## PA14_04330 Putative integral membrane protein, Pseudomonas aeruginosa

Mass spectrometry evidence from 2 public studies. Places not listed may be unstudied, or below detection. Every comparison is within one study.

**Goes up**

6 h vs 1 h of growth, in Pseudomonas aeruginosa PA14 liquid cultures: 3× (n=4)
10 h vs 1 h of growth, in Pseudomonas aeruginosa PA14 liquid cultures: 6.6× (n=4)

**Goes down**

nutrient-replete growth vs 48 h nitrogen starvation, in Pseudomonas aeruginosa UCBPP-PA14 cells in MOPS minimal medium: 2.7× (n=4)